== FGA – Fibrinogen alpha chain in Cavia porcellus ==

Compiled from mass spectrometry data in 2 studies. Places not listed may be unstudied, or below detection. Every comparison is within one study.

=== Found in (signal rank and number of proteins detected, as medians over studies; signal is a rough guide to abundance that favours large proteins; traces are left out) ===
- choroid — no. 580 of 6700 (1 study)
- sclera — no. 680 of 6100 (1 study)
- cochlea — no. 600 of 1300 (1 study)
- retina — no. 4100 of 6600 (1 study)